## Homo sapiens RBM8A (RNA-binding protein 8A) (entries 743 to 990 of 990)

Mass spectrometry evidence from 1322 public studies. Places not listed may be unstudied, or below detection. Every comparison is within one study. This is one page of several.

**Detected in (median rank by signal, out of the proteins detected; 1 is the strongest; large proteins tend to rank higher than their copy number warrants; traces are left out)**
temporal cortex | #3000 of 5300 (1 study)
pleura | #3100 of 5500 (1 study)
NCI-H929 cells | #3800 of 8500 (1 study)
tumor | #3300 of 6200 (1 study)
K029A cells | #3400 of 6600 (1 study)
bone marrow stromal stem cells | #2600 of 3700 (1 study)
valve interstitial cells | #3900 of 7600 (1 study)
hippocampus | #3100 of 4700 (2 studies, 2900 to 3400)
right atrium | #3400 of 5200 (2 studies, 3200 to 3700)
prefrontal cortex | #4500 of 8500 (1 study)
CA1 region of hippocampus | #3700 of 5300 (1 study)
A549 cells (Homo sapiens with Simian adenovirus Y25 with Severe acute respiratory syndrome coronavirus 2) | #4200 of 6400 (1 study)
RC-K8 cells | #5200 of 7800 (1 study)
D283 Med cells | #5800 of 9600 (1 study)

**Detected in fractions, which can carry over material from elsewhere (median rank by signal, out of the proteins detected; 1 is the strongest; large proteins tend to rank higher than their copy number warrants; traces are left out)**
H1299 cells, nuclear inclusions | #87 of 3300 (1 study)
THP-1 cells, culture medium | #92 of 2000 (1 study)
HEK293 cells, polysome fractions 11-20 | #120 of 2300 (1 study)
SW480 cells, culture medium | #190 of 5100 (1 study)
U2OS cells, chromatin | #180 of 3600 (2 studies, 170 to 190)
naive pluripotent stem cells, chromatin | #240 of 5600 (1 study)
HEK293 cells, Sarkosyl-soluble fraction | #200 of 3300 (1 study)
mammary epithelial cells, ribosomes | #110 of 880 (1 study)
U2OS cells, microtubule-enriched residue | #210 of 2800 (1 study)
MDA-MB-231 cells, nucleus | #270 of 4600 (1 study)
foreskin fibroblasts, nucleus | #270 of 4500 (1 study)
Huh7 cells, polysomes | #160 of 1100 (1 study)
Expi293F cells, ribosomes | #97 of 410 (1 study)
HEK293F cells, nucleus | #360 of 5100 (1 study)
NGP cells, plasma membrane | #380 of 5500 (1 study)
MDS-L cells, nucleus | #260 of 2400 (1 study)
RPE1 cells, DNA-protein cross-links | #260 of 2200 (1 study)
Huh7 cells, culture medium | #210 of 1400 (1 study)
IMR-90 cells, soluble fraction | #470 of 7100 (1 study)
spinal microtissues, culture medium | #160 of 830 (1 study)
HEK293F cells, sucrose cushion pellet | #260 of 2000 (1 study)
HEK293 cells, exported nanoparticle-condensate complexes | #290 of 2500 (1 study)
HEK293F cells, cytosol | #340 of 2900 (1 study)
HEK293 cells, nucleoplasm | #380 of 3700 (2 studies, 140 to 630)
KBM-7 cells, chromatin | #360 of 3200 (1 study)
U2OS cells, nucleus | #310 of 2300 (2 studies, 250 to 370)
REH cells, nucleus | #240 of 1400 (1 study)
LS1034 cells, culture medium | #490 of 5700 (1 study)
THP-1 macrophages, culture medium | #190 of 820 (2 studies, 52 to 320)
SU-DHL-5 cells, chromatin | #380 of 3400 (1 study)
OMM2.5 cells, extracellular vesicles | #280 of 1600 (1 study)
BEAS-2B cells, nucleus | #430 of 3600 (1 study)
K562 cells, lysosomal insoluble fraction | #430 of 3600 (1 study)
BEAS-2B cells, cytoplasm | #450 of 3800 (1 study)
HEK293 cells, polysome fractions 9-10 | #400 of 2900 (1 study)
pancreatic cancer stem cells, culture medium | #280 of 1400 (1 study)
apoptotic bodies, extracellular vesicles | #370 of 2200 (1 study)
HL-60 cells, nucleus | #340 of 1900 (1 study)
MDA-MB-231 cells, cytosol | #530 of 4200 (1 study)
ASC52telo cells, extracellular vesicles | #500 of 3700 (1 study)
iPSC-derived cardiomyocytes, culture medium | #330 of 1500 (1 study)
pancreatic ductal adenocarcinoma cells, secretome | #470 of 3100 (1 study)
neuroblastoma tumoroids, culture medium | #300 of 1200 (1 study)
HAP1 cells, nucleus | #420 of 2400 (1 study)
Kelly cells, plasma membrane | #520 of 3400 (1 study)
MIA PaCa-2 cells, culture medium | #460 of 2600 (2 studies, 430 to 500)
MEG-01 cells, secretome | #440 of 2300 (1 study)
WI-26 fibroblasts, culture medium | #410 of 2000 (1 study)
HEK293T cells, microsomes | #740 of 6400 (1 study)
pancreatic cancer cells, culture medium | #370 of 1300 (1 study)
breast cancer cell lines, culture medium | #400 of 1500 (1 study)
PANC-1 cells, culture medium | #560 of 2800 (1 study)
IMR-90 cells, insoluble fraction | #900 of 7300 (1 study)
brain microvascular endothelial cells, culture medium | #440 of 1700 (1 study)
SH-SY5Y cells, extracellular neuromelanin-like granules | #460 of 1900 (1 study)
Jurkat cells, nucleus | #470 of 1900 (1 study)
HS-5 cells, culture medium | #480 of 1900 (1 study)
KG-1a cells, SMA-resistant membranes | #580 of 2700 (1 study)
3D bone model, culture medium | #540 of 2300 (1 study)
A549 cells, nucleus | #440 of 1500 (1 study)
glioblastoma cells, culture medium | #560 of 2300 (2 studies, 550 to 580)
iPSC-derived cardiac fibroblast matrix, decellularized extracellular matrix | #920 of 5700 (1 study)
HD-MB03 cells, nucleus | #570 of 2200 (1 study)
HNSCC cell lines, culture medium | #690 of 3000 (1 study)
HEK293 cells, chromatin | #850 of 4500 (1 study)
SH-SY5Y cells, plasma membrane | #890 of 4600 (1 study)
RKO cells, culture medium | #620 of 2200 (1 study)
HCT116 cells, culture medium | #640 of 2400 (1 study)
HEK293 cells, culture medium | #670 of 2500 (1 study)
IMR-5 cells, plasma membrane | #900 of 4500 (1 study)
16HBE14o- cells, microvesicles | #830 of 3800 (1 study)
COLO 205 cells, culture medium | #660 of 2200 (1 study)
colorectal cancer cell lines, culture medium | #890 of 4100 (1 study)
HEK293 cells, mitochondria | #1200 of 7000 (2 studies, 1000 to 1400)
HEK293F cells, microsomes | #860 of 3500 (1 study)
kidney organoids, extracellular matrix | #870 of 3500 (1 study)
HCT116 cells, nucleus | #880 of 3500 (3 studies, 240 to 1200)
KE-37 cells, centrosomes | #820 of 3000 (1 study)
fibroblasts, nucleus (Homo sapiens with Murine respirovirus) | #1200 of 6600 (1 study)
kidney organoids, cellular fraction | #960 of 4100 (1 study)
fibroblasts, nucleus | #1300 of 6600 (1 study)
lung cancer cell lines, culture medium | #1000 of 4100 (1 study)
HEK293 cells, cytosol | #930 of 3500 (1 study)
pancreatic cancer cell lines, culture medium | #1100 of 4100 (1 study)
HCT116 cells, cytoplasm | #960 of 3200 (1 study)
cancer-associated fibroblasts, culture medium | #1100 of 4100 (1 study)
U2OS cells, mitochondria-enriched membranes | #1100 of 3900 (1 study)
neuroblastoma xenograft, plasma membrane | #1100 of 4200 (1 study)
Huh7 cells, nucleus | #1100 of 4200 (1 study)
retina, lysis buffer extract | #1200 of 4400 (1 study)
NLF cells, plasma membrane | #1200 of 4300 (1 study)
HEK293F cells, cytoplasm | #1400 of 5700 (1 study)
fibroblasts, cytosol | #1400 of 6100 (1 study)
BLaER1 cells, chromatin | #1300 of 4800 (1 study)
fibroblasts, cytosol (Homo sapiens with Murine respirovirus) | #1500 of 5900 (1 study)
HEK293 cells, soluble fraction | #1300 of 4300 (1 study)
cerebral cortex, microvessels | #1500 of 6100 (1 study)
Jurkat cells, extracellular vesicles | #1400 of 4600 (1 study)
engineered vascular tissue, ECM-enriched extract (guanidine) | #1900 of 7800 (1 study)

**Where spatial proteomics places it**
nucleus | NCI-H1568 cells, NCI-H1975 cells, NCI-H2009 cells, HEK293 cells, HCT116 cells, CFBE41o- cells

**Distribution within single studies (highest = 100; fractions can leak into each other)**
RERF-LC-KJ cells 100, ABC-1 cells 80, PC-3 cells 9
Caki-1 cells 100, ECRF24 cells 73, ACHN cells 72, Caki-2 cells 59, down to A-498 cells 49
UT-7 cells 100, PL-21 cells 82, U-937 cells 76, SET-2 cells 74, down to HL-60 cells 34
2102Ep cells 100, embryonic stem cells 49, foreskin fibroblasts 20
induced pluripotent stem cells 100, iPSC-derived endothelial cells 36, HUVEC 30
fractions of trophectoderm stem cells: whole 100
HEK293T cells 100, U2OS cells 88, HCT116 cells 87, RPE1 cells 54
PANC-1 cells 100, SW1990 cells 77, MIA PaCa-2 cells 65, Panc 10.05 cells 65, down to AsPC-1 cells 49
NCI-H23 cells culture medium 100, NCI-H1975 cells culture medium 49, NCI-H1437 cells culture medium 42
PANC-1 cells 100, PANC-1 and stellate cell co-culture 96
PANC-1 and stellate cell co-culture 100, PANC-1 cells 99, pancreatic stellate cells 41
fractions of neural stem cells: nucleus 100, whole 29, cytosol 28
fractions of HEK293T cells: microsomes 100, whole 55, REEP5-positive ER membrane vesicles 22
fractions of HEK293T cells: microsomes 100, whole 33, SEC61b-positive ER membrane vesicles 29
fractions of MDA-MB-231 cells: large extracellular vesicles 100, blebbisomes 12, motile vesicles 10, small extracellular vesicles 7

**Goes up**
SARS-CoV-2 infection vs mock [primary human brain astrocytes cultured from healthy cortical tissue]: 1.3× (n=3)
HIV-1 and SARS-CoV-2 co-infection vs mock [primary human brain astrocytes cultured from healthy cortical tissue]: 1.6× (n=3)
day 25 vs day 0 of differentiation [human cerebral organoids derived from stem cells]: 1.3× (n=4)
5 µM FRB44 vs untreated [patient-derived GNS166 glioma stem cells cultured as adherent neural stem cell cultures]: 1.7× (n=4)
V8 protease (24 h) vs vehicle control [culture medium of human HaCaT keratinocytes]: 1.8× (n=5)
Barth syndrome vs non-failing donors [left ventricular heart tissue of humans]: 1.5× (n=13)
HNF4A DNA-binding domain deletion vs wild type, at day 9 [hepatic progenitor cells (day 9 of differentiation) derived from human embryonic stem cells]: 1.9× (n=4)
HNF4A DNA-binding domain deletion vs wild type, at day 16 [immature hepatocytes (day 16 of differentiation) derived from human embryonic stem cells]: 1.8× (n=4)
narciclasine (24 h) vs DMSO [human HMC3 microglial cells]: 1.6× (n=3)
Torin2 (24 h) vs DMSO [human HMC3 microglial cells]: 1.6× (n=3)
poliovirus (3 h) vs mock [polysomes isolated from human Huh7 cells]: 3.9× (n=3)
poliovirus (4 h) vs mock [polysomes isolated from human Huh7 cells]: 3.2× (n=3)
iPSC 201B7 vs parental dermal fibroblasts [human induced pluripotent stem cells 201B7 vs human dermal fibroblasts HDF1388 in culture]: 3.3× (n=3)
aneurysm tissue without thrombus vs control aorta [infrarenal abdominal aorta tissue from human adults]: 2.8× (n=5)
chronic BRAF-inhibitor resistant vs parental, both DMSO-treated [human K029A melanoma cells]: 1.6× (n=3)
hepatocellular carcinoma tumor vs adjacent non-tumor tissue [liver tissue from patients with hepatocellular carcinoma]: 1.9× (n=124)
lung adenocarcinoma vs matched adjacent normal lung [surgically resected lung tissue from lung adenocarcinoma patients]: 1.7× (n=22)
large cell neuroendocrine carcinoma vs adenocarcinoma [early-stage non-small cell lung cancer tumours]: 1.4× (n=10)
formalin-fixed paraffin-embedded vs fresh frozen preservation [WHO grade I meningioma tumour tissue from patients]: 1.8× (n=8)
100 nM crenolanib vs DMSO control [extracellular vesicles secreted by human MOLM-14 acute myeloid leukemia cells]: 1.4× (n=3)
acinar cell carcinoma vs normal [formalin-fixed paraffin-embedded pancreas tissue from people]: 1.8× (n=9)
pancreatoblastoma vs normal [formalin-fixed paraffin-embedded pancreas tissue from people]: 2.1× (n=9)
hypoxia vs normoxia, both at pH 7.4 [human SW1222 colorectal cancer cells]: 1.9× (n=3)
oxaliplatin vs untreated, both with scramble siRNA [human SW620 colorectal cancer cells]: 3.2× (n=3)
oxaliplatin vs untreated, both with OGT knockdown [human SW620 colorectal cancer cells]: 1.7× (n=3)
semantic dementia vs non-demented controls [laser-microdissected grey matter of temporal cortex from human post-mortem brain]: 1.7× (n=22)
10 µM ALGERNON (72 h) vs untreated [human U251 glioblastoma cells]: 1.6× (n=3)
fibroid vs myometrium [uterine fibroid tissue from women undergoing surgery vs uterine myometrium tissue from women undergoing surgery for uterine fibroids]: 1.3× (n=39)

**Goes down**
ITM2B knockdown vs control [migrasomes purified from human 786-O renal carcinoma cells]: 1.9× (n=3)
EBV infection (4 days) vs uninfected [primary B cells isolated from human peripheral blood and cultured]: 1.3× (n=3)
EBV infection (7 days) vs uninfected [primary B cells isolated from human peripheral blood and cultured]: 1.4× (n=3)
EBV infection (14 days) vs uninfected [primary B cells isolated from human peripheral blood and cultured]: 1.5× (n=3)
EBV infection (28 days) vs uninfected [primary B cells isolated from human peripheral blood and cultured]: 1.6× (n=3)
TWS119 (7 µmol/L) vs DMSO [chronically stimulated human primary CD8+ T cells expanded in culture]: 1.7× (n=3)
cortical organoids (BrainPhys medium) vs undifferentiated iPSCs [10-week cortical organoids differentiated from human induced pluripotent stem cells vs human induced pluripotent stem cells (UCLiOO017-A-1 line)]: 2.3× (n=3)
STM METTL3 inhibitor vs DMSO [secreted proteins in conditioned medium of cultured human cells]: 2.2× (n=4)
STM METTL3 inhibitor vs DMSO [cultured human cells]: 1.3× (n=4)
60 days of differentiation vs undifferentiated stem cells [human neocortex-derived neuroepithelial stem cell cultures]: 1.6× (n=3)
90 days of differentiation vs undifferentiated stem cells [human neocortex-derived neuroepithelial stem cell cultures]: 1.6× (n=3)
gefitinib-resistant HCC827/GR vs parental HCC827 [human HCC827 lung adenocarcinoma cells]: 1.7× (n=3)
day 12 of hepatogenic differentiation vs day 0 undifferentiated [human induced pluripotent stem cells undergoing hepatogenic differentiation]: 2× (n=4)
day 12 of HC3X differentiation vs day 0 undifferentiated [human induced pluripotent stem cells undergoing hepatogenic differentiation]: 2.1× (n=4)
day 20 of HC3X differentiation vs day 0 undifferentiated [human induced pluripotent stem cells undergoing hepatogenic differentiation]: 2.4× (n=4)
PRMT6 knockout vs none, both in JMJD5 knockout cells [human HepG2 cells]: 1.9× (n=3)
25 µM mitragynine (24 h) vs DMSO vehicle [human HT-29 colorectal adenocarcinoma cells]: 2× (n=5)
replicative senescent vs proliferative, both ATP-supplemented [NP-40-insoluble fraction of human IMR90 lung fibroblasts]: 1.5× (n=4)
replicative senescent vs proliferative [NP-40-soluble fraction of human IMR90 lung fibroblasts]: 1.7× (n=4)
Ngn2-induced neurons (18 days) vs hiPSCs [human hiPSC-derived Ngn2-induced neurons vs human hiPSCs]: 2.2× (n=2)
9 days of differentiation vs undifferentiated iPSCs [human iPSC-derived NGN2-induced glial-free excitatory neurons (igNeurons) differentiated from iPSCs]: 1.6× (n=3)
day 40 neurons vs undifferentiated iPSCs [human iPSC-derived NGN2-induced glial-free excitatory neurons (igNeurons) differentiated from iPSCs]: 4.3× (n=3)
day 14 of neuronal induction vs undifferentiated iPSCs [human iPSC-derived cells carrying doxycycline-inducible NGN2, cultured feeder-free]: 1.9× (n=3)
iPSC-derived endothelial cells (day 21) vs undifferentiated iPSCs [human iPSC-derived endothelial cells vs human induced pluripotent stem cells]: 2.2× (n=3)
day 17 of differentiation vs day 0 [human induced pluripotent stem cells differentiated into keratinocytes in culture]: 1.6× (n=5)
day 7 of neuronal differentiation vs undifferentiated iPSCs [human KOLF2.1J iPSCs differentiated into neurons in culture]: 16× (n=5)
day 10 of neuronal differentiation vs undifferentiated iPSCs [human KOLF2.1J iPSCs differentiated into neurons in culture]: 14× (n=5)
day 21 of neuronal differentiation vs undifferentiated iPSCs [human KOLF2.1J iPSCs differentiated into neurons in culture]: quantified only in day 0 (n=5)
day 13 of differentiation vs day 0 iPSCs [human Ff-I01 iPSCs differentiated into hepatocyte-like cells in 2D culture]: 1.4× (n=3)
day 17 of differentiation vs day 0 iPSCs [human Ff-I01 iPSCs differentiated into hepatocyte-like cells in 2D culture]: 1.8× (n=2)
day 21 of differentiation vs day 0 iPSCs [human Ff-I01 iPSCs differentiated into hepatocyte-like cells in 2D culture]: 2.2× (n=3)
MYLIP knockdown vs non-targeting control [lysosomes isolated by Lyso-IP from human K562 CRISPRi cells (total lysosomal extract)]: 1.3× (n=3)
ATP6V1E1 knockdown vs non-targeting control [lysosomes isolated by Lyso-IP from human K562 CRISPRi cells (total lysosomal extract)]: 2.2× (n=3)
M1 macrophages vs monocytes [monocyte-derived myeloid cells from healthy human blood donors vs monocytes from healthy human blood donors]: 1.6× (n=3)
M2 macrophages vs monocytes [monocyte-derived myeloid cells from healthy human blood donors vs monocytes from healthy human blood donors]: 1.9× (n=3)
palbociclib (7 days) vs DMSO, in serum-containing medium [human MDA-MB-231 breast cancer cells]: 2.7× (n=2)
palbociclib (7 days) vs DMSO, serum-free medium for the last 24 h [human MDA-MB-231 breast cancer cells]: 1.9× (n=3)
radioresistant vs parental (radiosensitive) [human MDA-MB-231 triple-negative breast cancer cells]: 1.5× (n=3)
day 59 duct-like organoids vs day 13 pancreatic progenitors [pancreatic cells differentiated in vitro from human embryonic stem cell line HUES8]: 1.4× (n=3)
day 18 vs day 0 of neuronal induction, 2D culture [human ReNcell neural stem cells differentiated into neurons]: 1.9× (n=2)
day 8 vs day 0 of neuronal induction, 3D culture [human ReNcell neural stem cells differentiated into neurons]: 1.4× (n=2)
day 18 vs day 0 of neuronal induction, 3D culture [human ReNcell neural stem cells differentiated into neurons]: 1.9× (n=2)
palbociclib alone (enlarged) vs palbociclib plus Torin1 for 6 days [human RPE1 cells arrested in G1 with palbociclib]: 1.4× (n=3)
enlarged cells vs contact-inhibited cells, both in palbociclib for 6 days [human RPE1 cells arrested in G1 with palbociclib]: 1.5× (n=3)
Sertoli cell only syndrome vs obstructive azoospermia with normal spermatogenesis [formalin-fixed paraffin-embedded testis biopsies from men with azoospermia]: 1.5× (n=9)
PMA-differentiated M0 macrophages vs undifferentiated THP-1 monocytes [PMA-differentiated human THP-1 macrophages vs human THP-1 cells]: 1.5× (n=3)
reconditioning with whole blood vs decellularized [tissue-engineered human veins]: 1.3× (n=15)
aging vs control [human WI-38 fibroblast cells]: 2.4×

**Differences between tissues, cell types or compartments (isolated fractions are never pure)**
embryonal carcinoma cells vs foreskin fibroblasts [Homo sapiens]: 5.1× higher (n=3)
anion exchange early peak vs protein extract [guanidine-HCl extracts of thoracic aortic aneurysm tissue from patients]: quantified only in AEX early peak (n=3)
cancer-associated fibroblasts vs cancer cell lines [Homo sapiens]: 2.3× lower (n=3)
nucleus vs cytosol, resting cells [Homo sapiens CD4+ T cells]: 1.7× higher (n=3)
isolated cerebral vessels vs bulk cortical tissue [cortical brain tissue of healthy adult humans]: 2.9× higher (n=4)
nucleus vs cytoplasm in mock-infected cells [Homo sapiens cultured cells]: 7.2× higher (n=4)
embryonic stem cells vs foreskin fibroblasts [Homo sapiens]: 2.5× higher (n=3)
epithelium overlying fibroblastic foci vs IPF alveoli [laser-capture microdissected formalin-fixed lung tissue from humans]: 2.5× higher (n=11)
foreskin fibroblasts vs H9 embryonic stem cells [Homo sapiens]: 1.3× lower (n=3)
foreskin fibroblasts vs HS980 embryonic stem cells [Homo sapiens]: 1.5× lower (n=3)
nuclear vs cytoplasmic fraction, mock-infected [Homo sapiens foreskin fibroblasts]: 22× higher (n=3)
nuclear fraction vs cytoplasmic fraction [Homo sapiens HEK293F cells]: 5.7× higher (n=4)
microsomes vs cell lysate [human HEK293T cells expressing cleavable epitope-tagged REEP5]: 1.8× higher (n=3)
microsomes vs cell lysate [human HEK293T cells expressing cleavable epitope-tagged SEC61b]: 2.8× higher (n=3)
HepG2 cells vs PH5CH hepatocytes [Homo sapiens]: 1.7× higher (n=3)
HUVECs vs iPSCs [Homo sapiens]: 2.7× lower (n=3)
neurites vs somata, wild-type ZNF804A [Homo sapiens iPSC-derived cortical neurons]: 2× lower (n=5)
100,000 g pellet vs 10,000 g pellet [extracellular vesicles from conditioned medium of human Jurkat cells]: 2.1× lower (n=3)
nucleus vs whole cell input [human neural stem cells]: 3.2× higher (n=4)
nucleus vs cytosol [human neural stem cells]: 3.3× higher (n=4)
stroma vs tumor epithelium [Homo sapiens]: 1.8× lower (n=15)
PC3 vs 22RV1 cells, both vehicle controls in full medium [Homo sapiens]: 2.1× lower (n=2)
RKO cells vs iPSCs [Homo sapiens]: 1.4× higher (n=3)
small extracellular vesicles vs cell lysate [human SW480 colorectal cancer cells]: quantified only in SW480 lysate (n=3)
small membrane-bound remnants vs cell lysate [human SW480 colorectal cancer cells]: quantified only in SW480 lysate (n=3)
small membrane-bound remnants vs cell lysate [human SW620 colorectal cancer cells]: 5× lower (n=3)

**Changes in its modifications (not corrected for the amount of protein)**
S24 phosphorylation (Q9Y5S9): USP7 inhibitor (2 h) vs untreated [human retinal pigment epithelial cells]: 1.3× lower (n=3)
S24 phosphorylation (Q9Y5S9): USP7 inhibitor (4 h) vs untreated [human retinal pigment epithelial cells]: 1.4× lower (n=2)
S42 phosphorylation (Q9Y5S9): CT45 siRNA vs control siRNA, untreated [human 59M ovarian cancer cells]: 2× lower (n=4)
S42 phosphorylation (Q9Y5S9): cisplatin for 24 h vs untreated, V5-CT45 cells [human OVCAR5 ovarian cancer cells]: 2.1× lower (n=4)
S42 phosphorylation (Q9Y5S9): USP7 inhibitor (2 h) vs untreated [human retinal pigment epithelial cells]: 1.3× lower (n=3)
S42 phosphorylation (Q9Y5S9): USP7 inhibitor (4 h) vs untreated [human retinal pigment epithelial cells]: 1.5× lower (n=2)
S42 phosphorylation (Q9Y5S9): okadaic acid vs untreated [human retinal pigment epithelial cells]: 1.5× higher (n=3)
S42 phosphorylation (Q9Y5S9): differentiated adipocytes (solvent) vs preadipocytes [differentiated human SGBS adipocytes at day 12 vs human SGBS preadipocytes]: 2.9× lower (n=4)
S42 phosphorylation (Q9Y5S9): SCF (30 min) vs untreated [human skin-derived mast cells cultured from skin]: 1.5× higher (n=3)
S42 phosphorylation (Q9Y5S9): SCF (30 min) vs untreated [human skin-derived mast cells cultured from foreskin tissue]: 1.5× higher (n=3)
S42 phosphorylation (Q9Y5S9): 8 days vs 0 min of differentiation [human pluripotent stem cells differentiating into cerebral organoids]: 1.4× higher (n=4)
S42 phosphorylation (Q9Y5S9): hypoxia and glucose deprivation vs normoxia and glucose-replete [human T24 bladder cancer cells]: 1.8× higher (n=3)
S56 phosphorylation (Q9Y5S9): CT45 siRNA vs control siRNA, carboplatin [human 59M ovarian cancer cells]: 2.3× lower (n=4)
S56 phosphorylation (Q9Y5S9): 2 µM rosiglitazone vs solvent control [differentiated human SGBS adipocytes at day 12]: 1.6× higher (n=4)
S56 phosphorylation (Q9Y5S9): differentiated adipocytes (solvent) vs preadipocytes [differentiated human SGBS adipocytes at day 12 vs human SGBS preadipocytes]: 2× lower (n=4)
S56 phosphorylation (Q9Y5S9): LB-100 (4 µM, 12 h) vs untreated [human SW-480 colorectal adenocarcinoma cells]: 1.6× lower (n=4)
S56 phosphorylation (Q9Y5S9): MRTX1257 (72 h) vs DMSO [human SW837 colorectal cancer cells]: 2.3× lower (n=4)